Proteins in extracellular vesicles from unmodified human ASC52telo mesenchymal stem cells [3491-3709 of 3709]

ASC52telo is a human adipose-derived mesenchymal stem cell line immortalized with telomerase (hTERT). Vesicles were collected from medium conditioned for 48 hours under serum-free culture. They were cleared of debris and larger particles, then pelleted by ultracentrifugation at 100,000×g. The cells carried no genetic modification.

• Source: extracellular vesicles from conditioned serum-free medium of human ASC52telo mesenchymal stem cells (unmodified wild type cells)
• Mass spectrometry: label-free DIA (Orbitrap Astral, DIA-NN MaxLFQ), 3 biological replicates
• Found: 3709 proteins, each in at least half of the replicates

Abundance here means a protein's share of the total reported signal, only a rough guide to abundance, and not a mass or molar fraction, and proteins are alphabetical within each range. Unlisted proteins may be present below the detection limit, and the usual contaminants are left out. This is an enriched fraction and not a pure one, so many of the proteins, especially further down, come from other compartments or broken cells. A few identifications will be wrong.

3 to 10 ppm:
• Acetoacetyl-CoA synthetase (AACS) | known location: cytoplasm and cytosol
• Cerebral cavernous malformations 2 protein (CCM2) | known location: cytoplasm
• DnaJ homolog subfamily C member 2 (DNAJC2) | known location: nucleus and cytoplasm
• ER membrane protein complex subunit 1 (EMC1) | known location: endoplasmic reticulum
• Persulfide dioxygenase ETHE1, mitochondrial (ETHE1) | known location: cytoplasm and nucleus
• Constitutive coactivator of peroxisome proliferator-activated receptor gamma (FAM120B) | known location: nucleus
• Formin-like protein 3 (FMNL3) | known location: cytoplasm and cell membrane
• Protein GOLM2 (GOLM2) | known location: membrane
• Kelch-like protein 13 (KLHL13/KLHL9)
• Beta-1,3-N-acetylglucosaminyltransferase lunatic fringe (LFNG) | known location: Golgi
• DNA ligase 1 (LIG1) | known location: nucleus
• Methylcrotonoyl-CoA carboxylase beta chain, mitochondrial (MCCC2) | known location: mitochondrion
• Mediator of DNA damage checkpoint protein 1 (MDC1) | known location: nucleus and chromosome
• Microfibrillar-associated protein 1 (MFAP1) | known location: nucleus
• 55 kDa erythrocyte membrane protein (MPP1) | known location: cell membrane and cell projection
• Nucleus accumbens-associated protein 2 (NACC2/NACC1) | known location: nucleus
• Pericentriolar material 1 protein (PCM1) | known location: cytoplasm and cytoskeleton
• Sister chromatid cohesion protein PDS5 homolog A (PDS5A) | known location: nucleus
• Plasmalemma vesicle-associated protein (PLVAP) | known location: cell membrane and membrane
• Proteasome activator complex subunit 4 (PSME4) | known location: cytoplasm and cytosol
• Pumilio homolog 2 (PUM2/PUM1) | known location: cytoplasm and cytoplasmic granule
• Rab GTPase-activating protein 1-like (RABGAP1L) | known location: cytoplasmic vesicle and early endosome
• Ras GTPase-activating protein 2 (RASA2) | known location: cytoplasm and perinuclear region
• Remodeling and spacing factor 1 (RSF1) | known location: nucleus
• SR-related and CTD-associated factor 4 (SCAF4) | known location: nucleus
• Semaphorin-3A (SEMA3A) | known location: secreted
• SH3KBP1-binding protein 1 (SHKBP1) | known location: lysosome
• Natural resistance-associated macrophage protein 2 (SLC11A2) | known location: early endosome membrane and apical cell membrane
• Excitatory amino acid transporter 3 (SLC1A1) | known location: cell membrane and apical cell membrane
• SAFB-like transcription modulator (SLTM) | known location: nucleus
• Beta-1-syntrophin (SNTB1) | known location: cell membrane and sarcolemma
• Sortilin (SORT1) | known location: Golgi and endosome membrane
• Double-stranded RNA-binding protein Staufen homolog 1 (STAU1) | known location: cytoplasm and rough endoplasmic reticulum
• DNA topoisomerase 2-beta (TOP2B) | known location: nucleus and nucleolus
• Trafficking protein particle complex subunit 10 (TRAPPC10) | known location: Golgi
• Thyroid receptor-interacting protein 6 (TRIP6) | known location: cytoplasm and cytoskeleton
• Ubiquitin-associated and SH3 domain-containing protein B (UBASH3B) | known location: cytoplasm and nucleus
• Ubiquitin carboxyl-terminal hydrolase 4 (USP4) | known location: cytoplasm and nucleus
• Vacuolar protein sorting-associated protein 8 homolog (VPS8) | known location: early endosome

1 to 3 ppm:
• Mth938 domain-containing protein (AAMDC) | known location: cytoplasm
• Abl interactor 2 (ABI2) | known location: cytoplasm and nucleus
• 2-aminoethanethiol dioxygenase (ADO)
• GTP:AMP phosphotransferase AK3, mitochondrial (AK3) | known location: mitochondrion
• Fructose-bisphosphate aldolase B (ALDOB) | known location: cytoplasm and cytosol
• Anaphase-promoting complex subunit 4 (ANAPC4) | known location: nucleus
• Anaphase-promoting complex subunit 7 (ANAPC7) | known location: cytoplasm and cytoskeleton
• Ankyrin repeat and MYND domain-containing protein 2 (ANKMY2) | known location: cell projection and cilium
• Aldehyde oxidase (AOX1) | known location: cytoplasm
• Rho GTPase-activating protein 29 (ARHGAP29)
• Rho guanine nucleotide exchange factor 17 (ARHGEF17)
• Protein ARK2N (ARK2N) | known location: nucleus
• Arylsulfatase J (ARSJ) | known location: secreted
• Arf-GAP with SH3 domain, ANK repeat and PH domain-containing protein 1 (ASAP1) | known location: cytoplasm and membrane
• Activating signal cointegrator 1 complex subunit 3 (ASCC3) | known location: nucleus and cytoplasm
• Tether containing UBX domain for GLUT4 (ASPSCR1) | known location: endomembrane system and endoplasmic reticulum
• Basal cell adhesion molecule (BCAM) | known location: cell membrane
• Pre-mRNA-splicing factor SPF27 (BCAS2) | known location: nucleus and nucleolus
• Biogenesis of lysosome-related organelles complex 1 subunit 5 (BLOC1S5)
• Bone morphogenetic protein receptor type-2 (BMPR2) | known location: cell membrane
• BRCA1-associated protein (BRAP) | known location: cytoplasm
• Coiled-coil domain-containing protein 91 (CCDC91) | known location: membrane and Golgi
• Pre-mRNA-processing factor 17 (CDC40) | known location: nucleus
• Cyclin-dependent kinase 11A (CDK11A/CDK11B) | known location: cytoplasm and nucleus
• Centromere protein F (CENPF) | known location: cytoplasm and perinuclear region
• Centrosomal protein of 131 kDa (CEP131) | known location: cytoplasm and cytoskeleton
• Cartilage intermediate layer protein 1 (CILP) | known location: secreted and extracellular space
• Mitochondrial disaggregase (CLPB) | known location: mitochondrion
• CCR4-NOT transcription complex subunit 11 (CNOT11) | known location: cytoplasm and nucleus
• Contactin-1 (CNTN1) | known location: cell membrane
• Cochlin (COCH) | known location: secreted and extracellular space
• Cytochrome c oxidase subunit 5B, mitochondrial (COX5B) | known location: mitochondrion
• Copine-2 (CPNE2) | known location: cytoplasm and nucleus
• RNA polymerase II subunit A C-terminal domain phosphatase (CTDP1) | known location: nucleus and cytoplasm
• CBP80/20-dependent translation initiation factor (CTIF) | known location: cytoplasm and perinuclear region
• Cytoglobin (CYGB) | known location: cytoplasm and nucleus
• DEP domain-containing mTOR-interacting protein (DEPTOR) | known location: lysosome
• ATP-dependent RNA helicase DHX30 (DHX30) | known location: cytoplasm and mitochondrion
• Dimethyladenosine transferase (DIMT1) | known location: nucleus and nucleoplasm
• DnaJ homolog subfamily C member 21 (DNAJC21) | known location: cytoplasm and nucleus
• Dedicator of cytokinesis protein 11 (DOCK11)
• Enoyl-CoA delta isomerase 2 (ECI2) | known location: mitochondrion and peroxisome
• Peroxisomal bifunctional enzyme (EHHADH) | known location: peroxisome
• Probable RNA-binding protein EIF1AD (EIF1AD) | known location: nucleus
• Eukaryotic translation initiation factor 2D (EIF2D) | known location: cytoplasm
• Elongator complex protein 3 (ELP3) | known location: cytoplasm and nucleus
• Elongator complex protein 6 (ELP6) | known location: cytoplasm and nucleus
• Epiplakin (EPPK1) | known location: cytoplasm and cytoskeleton
• Exosome complex component CSL4 (EXOSC1) | known location: nucleus and nucleolus
• Fasciculation and elongation protein zeta-2 (FEZ2)
• Formin-2 (FMN2) | known location: cytoplasm and cytoskeleton
• Gigaxonin (GAN) | known location: cytoplasm and cytoskeleton
• G patch domain-containing protein 11 (GPATCH11) | known location: chromosome and centromere
• Gephyrin (GPHN) | known location: postsynaptic cell membrane and cell membrane
• General transcription factor 3C polypeptide 3 (GTF3C3) | known location: nucleus
• General transcription factor 3C polypeptide 5 (GTF3C5) | known location: nucleus
• GTP-binding protein 1 (GTPBP1) | known location: cytoplasm
• HEAT repeat-containing protein 5B (HEATR5B) | known location: cytoplasm and perinuclear region
• E3 ubiquitin-protein ligase HECW2 (HECW2) | known location: cytoplasm and cytoskeleton
• Heat shock 70 kDa protein 14 (HSPA14) | known location: cytoplasm and cytosol
• Phosphatidylinositol 3,4,5-trisphosphate 5-phosphatase 2 (INPPL1) | known location: cytoplasm and cytosol
• IQ motif and SEC7 domain-containing protein 1 (IQSEC1/IQSEC2) | known location: cytoplasm and nucleus
• Immunity-related GTPase family Q protein (IRGQ) | known location: lysosome and cytoplasmic vesicle
• T-cell immunomodulatory protein (ITFG1) | known location: secreted and membrane
• Isovaleryl-CoA dehydrogenase, mitochondrial (IVD) | known location: mitochondrion
• Kinesin-like protein KIF11 (KIF11) | known location: cytoplasm and cytoskeleton
• Kinesin-like protein KIF1B (KIF1B) | known location: cytoplasm and cytoskeleton
• Kinesin-like protein KIF1C (KIF1C) | known location: cytoplasm and cytoskeleton
• Chromosome-associated kinesin KIF4A (KIF4A/KIF4B) | known location: nucleus and cytoplasm
• Kinesin-like protein KIF7 (KIF7) | known location: cell projection and cilium
• Killer cell immunoglobulin-like receptor 2DL5B (KIR2DL5B/KIR2DL5A) | known location: cell membrane
• La-related protein 7 (LARP7) | known location: nucleus and nucleoplasm
• Protein LTV1 homolog (LTV1) | known location: cytoplasm
• Alpha-mannosidase 2C1 (MAN2C1) | known location: cytoplasm
• Mitogen-activated protein kinase kinase kinase 7 (MAP3K7) | known location: cytoplasm and cell membrane
• MAP kinase-activated protein kinase 3 (MAPKAPK3/TSSK3/PRKY/…) | known location: nucleus and cytoplasm
• Serine/threonine-protein kinase MARK2 (MARK2) | known location: cell membrane and cytoplasm
• Mediator of RNA polymerase II transcription subunit 14 (MED14) | known location: nucleus
• [F-actin]-monooxygenase MICAL2 (MICAL2) | known location: nucleus and cytoplasm
• Protein ENL (MLLT1) | known location: nucleus
• Malonyl-CoA decarboxylase, mitochondrial (MLYCD) | known location: cytoplasm and mitochondrion
• Metastasis-associated protein MTA3 (MTA3/MTA1) | known location: nucleus and cytoplasm
• Phosphatidylinositol-3,5-bisphosphate 3-phosphatase MTMR6 (MTMR6) | known location: cytoplasm and endoplasmic reticulum
• Condensin-2 complex subunit D3 (NCAPD3) | known location: nucleus
• NADH dehydrogenase [ubiquinone] 1 alpha subcomplex subunit 6 (NDUFA6) | known location: mitochondrion
• NADH-ubiquinone oxidoreductase 75 kDa subunit, mitochondrial (NDUFS1) | known location: mitochondrion
• Neurofibromin (NF1) | known location: nucleus and nucleolus
• Nucleoside diphosphate kinase homolog 7 (NME7) | known location: cytoplasm and cytoskeleton
• 5'-nucleotidase domain-containing protein 2 (NT5DC2) | known location: cytoplasm
• Nucleoporin NUP188 (NUP188) | known location: nucleus and nuclear pore complex
• Nucleoporin Nup43 (NUP43) | known location: chromosome and centromere
• Nuclear pore complex protein Nup85 (NUP85) | known location: nucleus and nuclear pore complex
• Overexpressed in colon carcinoma 1 protein (OCC1)
• Oncoprotein-induced transcript 3 protein (OIT3) | known location: nucleus
• Oxysterol-binding protein-related protein 3 (OSBPL3) | known location: endoplasmic reticulum and cytoplasm
• OTU domain-containing protein 4 (OTUD4) | known location: cytoplasm and nucleus
• OTU domain-containing protein 7B (OTUD7B) | known location: cytoplasm and nucleus
• Oxidation resistance protein 1 (OXR1) | known location: mitochondrion
• Protein PALS1 (PALS1) | known location: Golgi and cell membrane
• 4'-phosphopantetheine phosphatase (PANK4) | known location: cytoplasm
• Beta-parvin (PARVB) | known location: cell junction and focal adhesion
• Protein PAXX (PAXX) | known location: nucleus and chromosome
• Lymphokine-activated killer T-cell-originated protein kinase (PBK)
• Protocadherin-12 (PCDH12) | known location: cell membrane and cell junction
• Protocadherin gamma-B1 (PCDHGB1/PCDHGB2) | known location: cell membrane
• Pyridoxal-dependent decarboxylase domain-containing protein 1 (PDXDC1/PDXDC2P)
• Prefoldin subunit 1 (PFDN1)
• Phosphoinositide 3-kinase regulatory subunit 4 (PIK3R4) | known location: late endosome and cytoplasmic vesicle
• Plexin-A2 (PLXNA2) | known location: cell membrane
• Mitochondrial-processing peptidase subunit alpha (PMPCA) | known location: mitochondrion
• Phosphomevalonate kinase (PMVK) | known location: cytoplasm and cytosol
• DNA-directed RNA polymerase I subunit RPA1 (POLR1A) | known location: nucleus and nucleolus
• DNA-directed RNA polymerase III subunit RPC3 (POLR3C) | known location: nucleus
• Protein phosphatase 1B (PPM1B) | known location: cytoplasm and cytosol
• U4/U6 small nuclear ribonucleoprotein Prp3 (PRPF3) | known location: nucleus
• Phosphoribosyl pyrophosphate synthase-associated protein 2 (PRPSAP2)
• Pumilio homolog 3 (PUM3) | known location: nucleus and nucleolus
• Rab GTPase-binding effector protein 2 (RABEP2) | known location: cytoplasm and early endosome
• RB1-inducible coiled-coil protein 1 (RB1CC1) | known location: nucleus and cytoplasm
• RAB11-binding protein RELCH (RELCH) | known location: recycling endosome and Golgi
• Receptor-interacting serine/threonine-protein kinase 1 (RIPK1) | known location: cytoplasm and cell membrane
• Protein SAAL1 (SAAL1) | known location: nucleus
• Phosphatidylinositol-3-phosphatase SAC1 (SACM1L) | known location: endoplasmic reticulum and Golgi
• Mammaglobin-B (SCGB2A1) | known location: secreted
• Endophilin-B2 (SH3GLB2) | known location: cytoplasm
• SH3 and PX domain-containing protein 2A (SH3PXD2A) | known location: cytoplasm and cell projection
• SHC SH2 domain-binding protein 1 (SHCBP1) | known location: midbody and cytoplasm
• Sedoheptulokinase (SHPK) | known location: cytoplasm
• Probable RNA polymerase II nuclear localization protein SLC7A6OS (SLC7A6OS) | known location: cytoplasm and nucleus
• SRA stem-loop-interacting RNA-binding protein, mitochondrial (SLIRP) | known location: mitochondrion and nucleus
• SWI/SNF-related matrix-associated actin-dependent regulator of chromatin subfamily A member 2 (SMARCA2) | known location: nucleus
• SPATS2-like protein (SPATS2L) | known location: cytoplasm and nucleus
• Signal peptidase complex subunit 2 (SPCS2) | known location: endoplasmic reticulum
• Protein Spindly (SPDL1) | known location: cytoplasm and cytoskeleton
• SPRY domain-containing protein 7 (SPRYD7)
• Serine/threonine-protein kinase 3 (STK3/STK4) | known location: cytoplasm and nucleus
• Stomatin-like protein 2, mitochondrial (STOML2) | known location: cell membrane and mitochondrion
• Dolichyl-diphosphooligosaccharide--protein glycosyltransferase subunit STT3A (STT3A) | known location: endoplasmic reticulum
• Syntaxin-1A (STX1A) | known location: cytoplasmic vesicle and secretory vesicle
• Transforming acidic coiled-coil-containing protein 2 (TACC2) | known location: cytoplasm and nucleus
• Transforming acidic coiled-coil-containing protein 3 (TACC3) | known location: cytoplasm and cytoskeleton
• Serine/threonine-protein kinase TAO1 (TAOK1) | known location: cytoplasm
• TBC1 domain family member 10B (TBC1D10B) | known location: cytoplasm and cell membrane
• Serine/threonine-protein kinase TBK1 (TBK1) | known location: cytoplasm
• TATA box-binding protein-like 1 (TBPL1) | known location: cytoplasm and nucleus
• Transcription elongation factor A protein-like 4 (TCEAL4) | known location: nucleus
• Thyroglobulin (TG) | known location: secreted
• Transforming growth factor-beta receptor-associated protein 1 (TGFBRAP1) | known location: cytoplasm and early endosome
• THAP domain-containing protein 6 (THAP6)
• Transmembrane emp24 domain-containing protein 5 (TMED5) | known location: endoplasmic reticulum and Golgi
• Protein-tyrosine sulfotransferase 1 (TPST1) | known location: Golgi
• TNF receptor-associated factor 2 (TRAF2) | known location: cytoplasm
• Trafficking protein particle complex subunit 12 (TRAPPC12) | known location: endoplasmic reticulum and nucleus
• Tripartite motif-containing protein 2 (TRIM2) | known location: cytoplasm
• E3 ubiquitin-protein ligase TRIM33 (TRIM33) | known location: nucleus
• Tripartite motif-containing protein 44 (TRIM44)
• tRNA (guanine(26)-N(2))-dimethyltransferase (TRMT1) | known location: mitochondrion and nucleus
• Thiosulfate sulfurtransferase (TST) | known location: mitochondrion
• Tetratricopeptide repeat protein 17 (TTC17) | known location: cytoplasm and cell membrane
• Tubulin alpha-1B chain (TUBA1B/TUBA1A) | known location: cytoplasm and cytoskeleton
• Ubiquilin-1 (UBQLN1) | known location: cytoplasm and nucleus
• Uridine 5'-monophosphate synthase (UMPS)
• U3 small nucleolar RNA-associated protein 25 homolog (UTP25) | known location: nucleus and nucleolus
• Vacuolar protein sorting-associated protein 53 homolog (VPS53) | known location: Golgi and endosome membrane
• WD repeat-containing protein 36 (WDR36) | known location: nucleus and nucleolus
• Zinc finger CCHC domain-containing protein 8 (ZCCHC8) | known location: nucleus and nucleoplasm
• Zinc finger E-box-binding homeobox 1 (ZEB1) | known location: nucleus
• Zinc finger FYVE domain-containing protein 16 (ZFYVE16) | known location: cytoplasm and early endosome membrane
• Pancreatic adenocarcinoma up-regulated factor (ZG16B) | known location: secreted and cytoplasm

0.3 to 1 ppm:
• Cadherin-6 (CDH6) | known location: cell membrane
• Collagen alpha-6(VI) chain (COL6A6) | known location: secreted and extracellular space
• Filamin A-interacting protein 1-like (FILIP1L) | known location: cytoplasm and membrane
• Inhibitor of nuclear factor kappa-B kinase subunit beta (IKBKB) | known location: cytoplasm and nucleus
• MICOS complex subunit MIC60 (IMMT) | known location: mitochondrion
• Pleckstrin homology-like domain family B member 2 (PHLDB2) | known location: cytoplasm and cell cortex
• Interferon-inducible double-stranded RNA-dependent protein kinase activator A (PRKRA) | known location: cytoplasm and perinuclear region
• Serine/threonine-protein kinase SMG1 (SMG1) | known location: nucleus and cytoplasm
• TRAF3-interacting protein 1 (TRAF3IP1) | known location: cytoplasm and cytoskeleton
• BRCA1-A complex subunit RAP80 (UIMC1) | known location: nucleus
• Wings apart-like protein homolog (WAPL) | known location: nucleus and chromosome